Caenorhabditis elegans faah-1 (Fatty acid amide hydrolase 1)

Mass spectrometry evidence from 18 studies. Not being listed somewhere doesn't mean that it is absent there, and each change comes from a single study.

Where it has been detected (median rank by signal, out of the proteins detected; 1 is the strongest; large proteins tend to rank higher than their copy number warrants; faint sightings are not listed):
- intestine — #860 of 2100 (1 study)
- L4 larva — #1900 of 6000 (1 study)
- whole body — #2000 of 5200 (5 studies, 1100 to 2900)
- young adult — #2100 of 5200 (2 studies, 1400 to 2700)
- whole animal — #2300 of 5500 (2 studies)
- gravid adult — #1800 of 3400 (1 study)
- larva — #2100 of 3300 (1 study)
- whole organism — #2600 of 4800 (4 studies, 1900 to 3000)

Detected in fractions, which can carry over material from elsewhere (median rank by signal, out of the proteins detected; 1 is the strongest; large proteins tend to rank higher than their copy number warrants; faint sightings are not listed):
- L4 larva, mitochondria — #880 of 5900 (1 study)

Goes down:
- soluble fraction of lysate from non-synchronized hsp-17 deletion Caenorhabditis elegans heated at 37 °C; added Sip1 vs no added chaperone: 2-fold (n=4)

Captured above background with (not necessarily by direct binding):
- antiserum co-immunoprecipitations from lysate of mixed-stage Caenorhabditis elegans worms; Sip1 pull-down vs pre-immune serum control, at 20 °C: quantified only in Sip1 20 °C (n=3)
- streptavidin pull-downs of biotinylated proteins from whole L4/young adult Caenorhabditis elegans MP3 strain; SUTU-7::TurboID pull-down in maco-1 mutant vs SEC-61.B TurboID control: 2.2-fold (n=3)